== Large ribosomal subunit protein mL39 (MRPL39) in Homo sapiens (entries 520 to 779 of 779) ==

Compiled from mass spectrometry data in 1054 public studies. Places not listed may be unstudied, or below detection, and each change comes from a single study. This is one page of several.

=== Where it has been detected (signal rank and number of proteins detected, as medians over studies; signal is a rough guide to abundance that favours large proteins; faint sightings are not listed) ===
  right ventricle myocardium — #1800 of 2600 (1 study)
  pancreatic stroma — #2600 of 5300 (1 study)
  bronchial epithelial cells (Homo sapiens with Severe acute respiratory syndrome-related coronavirus) — #2600 of 5400 (1 study)
  frontal cortex — #2700 of 5500 (2 studies, 2200 to 3100)
  retinal pigment epithelium — #3000 of 7100 (1 study)
  nasal epithelium ALI culture (Homo sapiens with Severe acute respiratory syndrome coronavirus 2) — #2400 of 4300 (1 study)
  OVSAHO cells — #2600 of 5000 (1 study)
  jejunal mucosa — #2900 of 6400 (1 study)
  prefrontal cortex — #3400 of 8500 (1 study)
  WPMY-1 cells — #2000 of 3100 (1 study)
  HK-2 cells (Homo sapiens with Severe acute respiratory syndrome coronavirus 2) — #2400 of 4300 (1 study)
  RC-K8 cells — #3200 of 7800 (1 study)
  KBM-7 cells — #3200 of 7500 (1 study)
  hepatocyte spheroids — #2000 of 3100 (1 study)
  cortical organoids — #2700 of 5500 (2 studies, 2400 to 3100)
  LM2 cells — #3200 of 7400 (1 study)
  monocyte-derived mature dendritic cells (Homo sapiens with Human alphaherpesvirus 2) — #2300 of 3900 (1 study)
  RERF-LC-KJ cells — #2100 of 3300 (1 study)
  CD8+ T cells — #2000 of 2900 (1 study)
  NCI-H1650 cells — #2100 of 3300 (1 study)
  Purkinje cells — #2200 of 3400 (1 study)
  brown adipocytes — #2100 of 3100 (1 study)
  bronchial epithelial cells — #2800 of 5500 (1 study)
  pelvis — #2800 of 5400 (1 study)
  SNU-387 cells — #3000 of 6300 (2 studies, 2800 to 3200)
  bronchial epithelial cells (Homo sapiens with Severe acute respiratory syndrome coronavirus 2) — #2700 of 5400 (1 study)
  92-1 cells — #2000 of 2900 (1 study)
  SW48 cells — #2200 of 3400 (1 study)
  ARPE-19 cells — #3000 of 6600 (2 studies, 2900 to 3200)
  ECRF24 cells — #2200 of 3300 (1 study)
  sensorimotor cortex — #2100 of 3200 (1 study)
  gingival fibroblasts (Homo sapiens with Human alphaherpesvirus 1) — #2700 of 5200 (1 study)
  ALL-SIL cells — #2200 of 3300 (1 study)
  craniopharyngioma — #2300 of 3600 (1 study)
  exocrine pancreas — #2900 of 5800 (2 studies, 2400 to 3400)
  LOUCY cells — #2300 of 3600 (1 study)
  telencephalic organoids — #2900 of 5900 (1 study)
  lung tumor — #2900 of 5700 (4 studies, 2000 to 3600)
  HPNE cells — #2700 of 4900 (1 study)
  monocyte-derived macrophages — #2900 of 5700 (6 studies, 1100 to 3000)
  intermediate monocytes — #2500 of 4100 (1 study)
  KM12SM cells — #3200 of 6700 (1 study)
  esophagus — #3000 of 5800 (3 studies, 2100 to 3000)
  jejunal enterocytes — #3100 of 6200 (1 study)
  iPSC-derived midbrain progenitor cells — #3200 of 6700 (1 study)
  Burkitt lymphoma tumor — #2700 of 4900 (1 study)
  UPMM3 cells — #2200 of 3200 (1 study)
  ovarian carcinoma — #2600 of 4400 (1 study)
  OPM-2 cells — #3600 of 8100 (1 study)
  paraganglioma — #2300 of 3500 (1 study)
  intestinal epithelial cell monolayers — #2900 of 5500 (1 study)
  brain organoids (Homo sapiens with Oropouche virus) — #2900 of 5200 (1 study)
  T cells — #2800 of 4800 (4 studies, 2500 to 3100)
  ES-2 cells — #2800 of 4800 (1 study)
  KURAMOCHI cells — #2900 of 5100 (1 study)
  microglia — #3500 of 7200 (1 study)
  head and neck squamous cell carcinoma tumor — #3900 of 9200 (1 study)
  HPAF-II cells — #2900 of 4900 (1 study)
  breast — #3300 of 6600 (2 studies, 2600 to 4000)
  skin — #3000 of 5300 (2 studies, 2800 to 3100)
  MKL-1 cells (Homo sapiens with Merkel cell polyomavirus) — #2600 of 3900 (1 study)
  ovarian tumor — #3500 of 7300 (3 studies, 3400 to 3600)
  bone marrow mesenchymal stromal cells — #2900 of 4800 (2 studies, 2600 to 3100)
  ileum — #2400 of 3500 (1 study)
  CD34+ bone marrow cells — #2600 of 4100 (1 study)
  NIH:OVCAR-3 cells — #2900 of 4900 (1 study)
  liver — #2900 of 4800 (14 studies, middle half 2500 to 3200)
  primary hepatocytes — #3100 of 5400 (2 studies, 2800 to 3400)
  oral squamous cell carcinoma — #2900 of 4600 (1 study)
  HEK293T cells (Homo sapiens with Severe acute respiratory syndrome coronavirus 2) — #3100 of 5200 (1 study)
  peripheral blood mononuclear cells — #3300 of 6100 (4 studies, 1400 to 4400)
  IGROV1 cells — #3100 of 5200 (1 study)
  placenta barrier model — #3600 of 7000 (1 study)
  HEL cells — #3200 of 5500 (1 study)
  osteoblasts — #3600 of 7100 (1 study)
  synovial fibroblasts — #3400 of 6000 (1 study)
  cerebral cortex — #3300 of 5600 (3 studies, 2900 to 3400)
  LPS141 cells — #3600 of 6600 (1 study)
  right atrial appendage — #2700 of 3900 (1 study)
  granulosa cells — #3100 of 5200 (2 studies, 2700 to 3500)
  intracellular in epithelial cells (Pseudomonas aeruginosa with Homo sapiens) — #2900 of 4200 (1 study)
  transplanted colon organoids — #3000 of 4700 (1 study)
  Capan-2 cells — #3100 of 4900 (1 study)
  HFFF-TERT fibroblasts (Homo sapiens with human cytomegalovirus) — #3400 of 5800 (1 study)
  SEM cells — #4100 of 8100 (1 study)
  memory T cells — #3400 of 5500 (1 study)
  hippocampus — #3300 of 5300 (1 study)
  temporal cortex — #3400 of 5300 (1 study)
  pancreatic tumor — #4200 of 8200 (2 studies, 3800 to 4600)
  bronchoalveolar lavage fluid — #3200 of 4600 (1 study)
  iPSC-derived cardioids — #3200 of 4600 (1 study)
  iPSC-derived cortical neurons — #3500 of 5500 (2 studies, 2800 to 4200)
  perirhinal cortex — #3300 of 4900 (1 study)
  naive T cells — #3500 of 5400 (1 study)
  entorhinal cortex — #3400 of 4800 (1 study)
  articular chondrocytes — #4100 of 7200 (1 study)
  white matter — #4000 of 6900 (1 study)
  HCCLM3 cells — #3900 of 5800 (1 study)
  2-cell embryo — #3900 of 6100 (1 study)
  metastatic pancreatic ductal adenocarcinoma tumor — #4400 of 7000 (1 study)

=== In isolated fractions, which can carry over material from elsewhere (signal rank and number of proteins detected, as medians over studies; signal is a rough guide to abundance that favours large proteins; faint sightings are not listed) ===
  HEK293T cells, mitoribosomes — #18 of 580 (1 study)
  melanoma cells, 40S ribosomal subunits — #51 of 460 (1 study)
  K562 cells, mitochondria — #140 of 3100 (1 study)
  retina, RIPA buffer extract — #310 of 4600 (1 study)
  HEK293 cells, polysome fractions 9-10 — #280 of 2900 (1 study)
  SH-SY5Y cells, mitochondria — #280 of 3000 (1 study)
  hippocampus, RIPA buffer extract — #390 of 4200 (1 study)
  mammary epithelial cells, ribosomes — #180 of 880 (1 study)
  MCF-12F cells, mitochondria — #280 of 2100 (1 study)
  HEK293T cells, mitochondria — #340 of 2800 (3 studies, 230 to 370)
  HCT116 cells, mitochondria — #280 of 1900 (2 studies, 260 to 300)
  DOK cells, migrasomes — #370 of 2300 (1 study)
  MOLM-13 cells, mitochondria — #360 of 2100 (1 study)
  HAP1 cells, mitochondria — #420 of 2700 (1 study)
  MDA-MB-231 cells, membranes — #530 of 4300 (1 study)
  induced pluripotent stem cells, mitochondria-enriched membranes — #480 of 3300 (1 study)
  HEK293F cells, microsomes — #510 of 3500 (1 study)
  fibroblasts, organelles — #750 of 6700 (1 study)
  K562 cells, mitochondria soluble fraction — #430 of 2200 (1 study)
  HEK293 cells, polysome fractions 11-20 — #460 of 2300 (1 study)
  fibroblasts, organelles (Homo sapiens with Murine respirovirus) — #810 of 6700 (1 study)
  U2OS cells, mitochondria — #460 of 2100 (1 study)
  U2OS cells, mitochondrial membranes — #620 of 3600 (1 study)
  HCT116 cells, nucleus — #710 of 4700 (1 study)
  PC-3 cells, membranes — #720 of 4600 (1 study)
  HEK293 cells, mitochondria — #570 of 2900 (7 studies, 280 to 1300)
  fibroblasts, nucleus — #1000 of 6600 (1 study)
  U2OS cells, mitochondria-enriched membranes — #790 of 3900 (1 study)
  fibroblasts, mitochondria — #620 of 2300 (1 study)
  MIA PaCa-2 cells, membranes — #640 of 2300 (1 study)
  PC-3 cells, extracellular vesicles — #820 of 3600 (1 study)
  fibroblasts, mitochondria-enriched membranes — #780 of 3100 (1 study)
  IMR-90 cells, insoluble fraction — #1200 of 7300 (1 study)
  fibroblasts, nucleus (Homo sapiens with Murine respirovirus) — #1200 of 6600 (1 study)
  umbilical vein endothelial cells, mitochondria — #810 of 2900 (1 study)
  iPSC-derived cardiac fibroblast matrix, decellularized extracellular matrix — #1300 of 5700 (1 study)
  HEK293 cells, nucleoplasm — #1000 of 3400 (1 study)
  16HBE14o- cells, microvesicles — #1100 of 3800 (1 study)
  BLaER1 cells, chromatin — #1200 of 4800 (1 study)
  kidney organoids, cellular fraction — #1200 of 4100 (1 study)
  RPE1 cells, chromatin — #1300 of 4600 (1 study)
  SK-N-AS cells, plasma membrane — #1300 of 4400 (1 study)
  IMR-90 cells, soluble fraction — #1700 of 7100 (1 study)
  engineered vascular tissue, ECM-enriched extract (guanidine) — #1800 of 7800 (1 study)
  K562 cells, NP-40-soluble fraction — #1500 of 5400 (1 study)
  metastatic melanoma tissue, extracellular vesicles — #1800 of 6000 (1 study)
  glioblastoma cells, mitochondria-associated membranes — #2000 of 7500 (1 study)
  engineered vascular tissue, soluble extract — #2300 of 8100 (1 study)

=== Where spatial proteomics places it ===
  mitochondrion — U2OS cells, Flp-In 293 cells, MRC-5 cells, fibroblasts, HFFF2 cells, liver, HEK293 cells, THP-1 cells, iNeurons, iPSC-CMs, A549 cells

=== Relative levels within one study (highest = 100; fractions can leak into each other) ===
  EBV B lymphoblastoid cells cell surface 100, RS4;11 cells cell surface 77, BEL-1 cells cell surface 54, REH cells cell surface 42, down to SEM cells cell surface 19
  HL-60 cells 100, PLB-985 cells 57, SD-1 cells 52, SIG-M5 cells 51, down to Kasumi-1 cells 22
  TT cells 100, SU.86.86 cells 94, KYSE-270 cells 89, COR-L24 cells 46
  pelvis 100, skull 46, vertebra 45
  HepG2 cells 100, HuH-1 cells 65, HuH-6 cells 63, PLC/PRF/5 cells 62, down to SNU-387 cells 36
  AsPC-1 cells 100, PANC-1 cells 99, MIA PaCa-2 cells 84, HPAC cells 59, down to Panc 10.05 cells 31
  HepG2 cells 100, HuH-1 cells 65, Huh-6 cells 63, PLC/PRF/5 cells 62, down to PH5CH-LTm cells 34
  MCF-12F cells mitochondria 100, MDA-MB-231 cells mitochondria 23, T47D cells mitochondria 12
  MCF10A cells 100, BT-549 cells 38, MDA-MB-231 cells 32
  fractions of HEK293T cells: whole 100, microsomes 60, REEP5-positive ER membrane vesicles 55
  fractions of MDA-MB-231 cells: motile vesicles 100, blebbisomes 57, large extracellular vesicles 39, small extracellular vesicles 4

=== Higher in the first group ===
  EBV infection (2 days) vs uninfected, in primary B cells isolated from human peripheral blood and cultured: 1.5× (n=3)
  EBV infection (4 days) vs uninfected, in primary B cells isolated from human peripheral blood and cultured: 1.7× (n=3)
  EBV infection (7 days) vs uninfected, in primary B cells isolated from human peripheral blood and cultured: 1.7× (n=3)
  EBV infection (14 days) vs uninfected, in primary B cells isolated from human peripheral blood and cultured: 1.7× (n=3)
  EBV infection (28 days) vs uninfected, in primary B cells isolated from human peripheral blood and cultured: 1.8× (n=3)
  ARDS vs healthy control, in sorted CD14++CD16- classical blood monocytes of adults: 3.1× (n=4)
  adipogenic differentiation (14 days) vs undifferentiated, in human bone marrow-derived mesenchymal stromal cells expanded in culture: 2× (n=5)
  triple-negative breast tumor vs matched adjacent non-tumor tissue, in surgically resected breast tissue from patients with triple-negative breast cancer: 2× (n=9)
  96 h after BCR stimulation vs before stimulation, in primary chronic lymphocytic leukemia B cells from peripheral blood of patients, cultured ex vivo: 1.6× (n=6)
  rosiglitazone vs solvent control, in adipocytes differentiated in culture from stromal vascular fraction cells of human subcutaneous adipose tissue: 3.1× (n=7)
  BRG1 knockout after 8 months vs early time point, in human HCT116 colorectal cancer cells: 1.4× (n=2)
  MFN2-FLAG re-expression vs MFN2 knockout, in human HEK293 cells: 1.5× (n=5)
  Torin2 (24 h) vs DMSO, in human HMC3 microglial cells: 1.6× (n=3)
  ATG12 knockout vs wild type, in day-12 induced neurons derived from human H9 embryonic stem cells: 1.6× (n=3)
  day 17 of differentiation vs day 0 iPSCs, in human Ff-I01 iPSCs differentiated into hepatocyte-like cells in 2D culture: 1.6× (n=2)
  imatinib-resistant ImR vs parental K562, both drug-free, in human K562 chronic myeloid leukemia cells and their imatinib-resistant derivative ImR: 1.5× (n=4)
  differentiation day 3 (72 h) vs proliferating myoblasts (day -1), in immortalized human KM155C25 skeletal muscle satellite cells: 1.3× (n=3)
  differentiation day 4 (96 h) vs proliferating myoblasts (day -1), in immortalized human KM155C25 skeletal muscle satellite cells: 1.4× (n=3)
  hepatocellular carcinoma tumor vs adjacent non-tumor tissue, in liver tissue from patients with hepatocellular carcinoma: 1.6× (n=124)
  hepatocellular carcinoma tumor vs adjacent non-tumorous liver, in immune cell-depleted cell pellets (tumor, hepatocyte and stromal cells) from liver tissue of patients with hepatocellular carcinoma: 1.6× (n=29)
  severe alcohol-related hepatitis vs healthy liver, in RIPA-soluble protein fraction of human liver tissue: 1.7× (n=11)
  LNCaP prostate cancer cells vs benign RWPE-1 cells, both in MEM, in human LNCaP prostate cancer cells vs human RWPE-1 benign prostate epithelial cells: 1.7× (n=3)
  co-culture with neural progenitor cells vs spheroids alone, in human MCF-7 breast cancer cells FACS-sorted from 3D spheroids: 1.6× (n=4)
  E14 (1 µM, 18 h) vs DMSO, in human MM.1S multiple myeloma cells: 1.7× (n=4)
  day 59 duct-like organoids vs day 13 pancreatic progenitors, in pancreatic cells differentiated in vitro from human embryonic stem cell line HUES8: 1.3× (n=3)
  MVA infection (12 h) vs mock-infected (12 h), in PMA-differentiated human THP-1 macrophages: 1.6× (n=2)
  MVA infection with cytosine arabinoside (12 h) vs mock-infected (12 h), in PMA-differentiated human THP-1 macrophages: 1.6× (n=2)
  heat-inactivated MVA (12 h) vs mock-infected (12 h), in PMA-differentiated human THP-1 macrophages: 1.3× (n=2)

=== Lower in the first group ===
  PeS-9 (4 µM, 48 h) vs DMSO vehicle, in human 22Rv1 prostate cancer cells: 1.5× (n=3)
  TGS1 knockdown vs control shRNA, in human acute myeloid leukaemia cells: 1.6× (n=3)
  LPS (24 h) vs untreated, in differentiated polarized monolayers of human ARPE-19 cells: 1.9× (n=3)
  osteogenic induction for 14 days vs growth medium (day 0), mock control cells, in human ASC/TERT1 adipose-derived mesenchymal stem cells carrying an empty vector: 1.6× (n=3)
  c9+FTLD-TDP vs healthy control, in brain tissue from human donors: 1.6× (n=10)
  BT-549 triple-negative breast cancer cells vs non-tumorigenic MCF-10A cells, in human BT-549 breast cancer cells vs human MCF-10A breast epithelial cells: 2.6× (n=9)
  IMT1 (24 h) vs untreated, in cultured human cancer cells: 1.9× (n=5)
  IMT1 (48 h) vs untreated, in cultured human cancer cells: 2.5× (n=5)
  IMT1 (96 h) vs untreated, in cultured human cancer cells: 3.5× (n=5)
  hESC-macrophage engraftment vs no macrophages, day 3, in engineered cardiac microtissues from human embryonic stem cell-derived cardiomyocytes and fibroblasts: 1.6× (n=7)
  hESC-macrophage engraftment vs no macrophages, day 14, in engineered cardiac microtissues from human embryonic stem cell-derived cardiomyocytes and fibroblasts: 1.7× (n=9)
  day 25 vs day 0 of differentiation, in human cerebral organoids derived from stem cells: 1.5× (n=4)
  day 43 vs day 0 of differentiation, in human cerebral organoids derived from stem cells: 1.7× (n=4)
  day 70 vs day 0 of differentiation, in human cerebral organoids derived from stem cells: 2.2× (n=4)
  day 120 vs day 0 of differentiation, in human cerebral organoids derived from stem cells: 2.4× (n=4)
  GC7 vs untreated, in human DU145 prostate cancer cells: 5.1× (n=3)
  GTPBP8 knockout vs wild type, in mitochondria isolated from human HEK293 cells: 1.5× (n=3)
  MFN2 knockout vs wild type, in human HEK293 cells: 1.7× (n=5)
  COX6B1 knockout vs wild type, in human HEK293 cells: 2.2× (n=3)
  ATP5F1B knockout vs wild type, in human HEK293 cells: 1.9× (n=3)
  doxycycline-induced SPG7 E409Q vs uninduced (DMSO), in human HEK cells with inducible His-tagged SPG7: 2.1× (n=5)
  chronic heat stress 39 °C for 4 days vs 37 °C, Hsp90α knockout, in human HEK293T cells: 1.6× (n=3)
  chronic heat stress 39 °C for 4 days vs 37 °C, Hsp90β knockout, in human HEK293T cells: 1.5× (n=3)
  day 12 of hepatogenic differentiation vs day 0 undifferentiated, in human induced pluripotent stem cells undergoing hepatogenic differentiation: 2.1× (n=4)
  HNF4A DNA-binding domain deletion vs wild type, at day 9, in hepatic progenitor cells (day 9 of differentiation) derived from human embryonic stem cells: 1.5× (n=4)
  ionizing radiation-induced senescence vs proliferating cells, in human hTERT RPE-1 retinal pigment epithelial cells: 1.6× (n=4)
  day 7 vs day 0 of differentiation, in human imBMEP-A immortalized bone marrow erythroid progenitor cells: 1.5× (n=8)
  hydrogen peroxide (2 h, lysed 24 h later) vs untreated, in proliferative early-passage human IMR90 lung fibroblasts: 1.5× (n=3)
  day 10 vs day 0 of neuronal differentiation, in H9 human embryonic stem cells differentiating into induced neurons by NGN2 induction: 1.5× (n=2)
  Crohn's disease vs healthy control, in intestinal biopsies (ileum or colon) from newly diagnosed, treatment-naive patients and healthy controls: 2× (n=67)
  day 28 of neuronal differentiation vs undifferentiated iPSCs, in human KOLF2.1J iPSCs differentiated into neurons in culture: 1.7× (n=5)
  day 4 of differentiation vs day 0 iPSCs, in human Ff-I01 iPSCs differentiated into hepatocyte-like cells in 2D culture: 1.4× (n=2)
  day 34 vs day 22 of differentiation, in kidney organoids differentiated from human induced pluripotent stem cells: 1.6× (n=3)
  GC7 vs untreated, in human LNCaP prostate cancer cells: 3.4× (n=3)
  day 15 of differentiation vs day 0, wild type, in human LUHMES cells differentiated towards neurons in culture: 1.8× (n=3)
  TR-57 (150 nM, 48 h) vs DMSO vehicle, in human MDA-MB-231 triple-negative breast cancer cells: 2.4× (n=11)
  MDA-MB-231 triple-negative breast cancer cells vs non-tumorigenic MCF-10A cells, in human MDA-MB-231 breast cancer cells vs human MCF-10A breast epithelial cells: 3.1× (n=9)
  doxycycline-induced EWSR1-FLI1 knockdown vs untreated, in human MHH-ES-1 Ewing sarcoma cells with doxycycline-inducible EWSR1-FLI1 shRNA: 1.9× (n=3)
  day 21 neural stem cells vs day 0 iPSCs, in 3D neural stem cell spheroids derived from human SBAD2 iPSCs by neural induction vs human SBAD2 induced pluripotent stem cells: 1.7× (n=5)
  10 µM TBBPA vs DMSO (8 days), in in vitro differentiated human SGBS adipocytes: 1.9× (n=4)
  500 nM decitabine vs untreated, in human SKOV3-IP1 ovarian cancer cells: 2.5× (n=3)
  DON vs untreated, in human U1 promonocytic cells latently infected with HIV-1: 1.4× (n=3)
  DON plus prostratin vs untreated, in human U1 promonocytic cells latently infected with HIV-1: 1.4× (n=3)

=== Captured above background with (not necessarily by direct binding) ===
  FLAG-PLIN5(Δ461-463) pull-down vs FLAG-β-Gal pull-down, in anti-FLAG pull-downs from human AC16 cardiomyocytes: quantified only in PLIN5 Δ461-463 IP (n=3)
  GFP-ELOF1 pull-down vs GFP alone, untreated, in GFP pull-downs from chromatin-enriched fractions of human cells: 2.2× (n=4)
  BirA*-ARGLU1 pull-down vs BirA* alone, both vehicle-treated, in BioID streptavidin pull-downs of BirA*-ARGLU1 from human Flp-In T-REx 293 cells vs streptavidin pull-downs of BirA* control from human Flp-In T-REx 293 cells: 140× (n=2)
  hnRNP U immunoprecipitation vs control IgG, in immunoprecipitates from cytoplasmic extracts of human HCT116 cells: quantified only in hnRNP U IP (n=4)
  MTS-APEX2 labelling pull-down vs negative control, in streptavidin pull-downs of biotin-labelled proteins from human HEK293 cells expressing mitochondrial matrix-targeted APEX2: quantified only in MTS-APEX2 (n=3)
  NDUFAB1-FLAG pull-down vs wild-type control pull-down, in anti-FLAG pull-downs from human HEK293T cells: 4.8× (n=3)
  GTPBP5::FLAG pull-down vs control HEK293T FLAG pull-down, in anti-FLAG pull-downs from mitochondria of human HEK293T Flp-In T-REx cells: 25× (n=2)
  H1.2 pull-down vs empty beads, in Strep-Tactin pull-downs from human HEK293T cell lysate: 54× (n=3)
  H1.2 pull-down vs beads only, in Strep-tag pull-downs from human HEK293T cell lysate with recombinant H1.2 bait vs Strep-tag pull-downs from human HEK293T cell lysate with no bait protein: 150× (n=3)
  full-length HA-NS1 (PR8, S103/I106, G184) pull-down vs untransfected control, in anti-HA pull-downs from human HEK293T cells: 3.5× (n=4)
  HA-tagged IGF2BP2 pull-down vs empty-vector control pull-down, mock-infected, in anti-HA pull-downs from human Huh7.5 hepatoma cells: quantified only in IGF2BP2 mock (n=5)
  HA-tagged IGF2BP2 pull-down vs empty-vector control pull-down, Zika virus-infected, in anti-HA pull-downs from human Huh7.5 hepatoma cells: quantified only in IGF2BP2 ZIKV (n=5)
  EV RNA-tagged pull-down vs control, 5 h co-incubation, in RNA-binding protein pull-downs from human Jurkat T cells co-incubated with EVs from RBE cells: 9.7× (n=3)
  673A-MA probe pull-down vs DMSO no-probe control, in streptavidin pull-downs from human cells with doxycycline-induced NRAS Q61R expression after 14 days of senescence induction: 5.5× (n=4)

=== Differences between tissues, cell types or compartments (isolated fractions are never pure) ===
  membrane/organelle fraction vs cytosol, resting cells, in Homo sapiens CD4+ T cells: 7× higher (n=3)
  fibroblasts vs iPSCs, in Homo sapiens: 1.7× lower (n=3)
  nuclear vs cytoplasmic fraction, mock-infected, in Homo sapiens foreskin fibroblasts: 3× lower (n=3)
  HCT116 vs HCT15 cells, both with BSA vehicle, in Homo sapiens: 1.5× higher (n=6)
  microsomes vs cell lysate, in human HEK293T cells expressing cleavable epitope-tagged REEP5: 1.7× lower (n=3)
  microsomes vs cell lysate, in human HEK293T cells expressing cleavable epitope-tagged SEC61b: 1.5× lower (n=3)
  HepG2 cells vs PH5CH hepatocytes, in Homo sapiens: 2× higher (n=3)
  100,000 g pellet vs 10,000 g pellet, in extracellular vesicles from conditioned medium of human Jurkat cells: 4.1× lower (n=3)
  KURAMOCHI vs CAOV3 cells, in Homo sapiens: 1.5× higher (n=6)
  MoVes vs small EVs, in extracellular vesicles from human MDA-MB-231 breast cancer cells: 25× higher (n=3)
  ductal organoids vs exocrine tissue, in Homo sapiens: 2.4× higher (n=2)
  RKO cells vs iPSCs, in Homo sapiens: 1.4× higher (n=3)
  skull vs pelvis, in Homo sapiens: 1.8× lower (n=15)

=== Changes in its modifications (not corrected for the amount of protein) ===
  K72 acetylation (Q9NYK5): HDAC3 knockout with catalytically inactive HDAC3 vs wild type, in human HAP1 cells: 1.8× higher (n=3)
  S337 phosphorylation (Q9NYK5): vvDD-IL2 vaccinia virus infection vs mock, in human PANC-1 pancreatic carcinoma cells: 1.3× higher (n=4)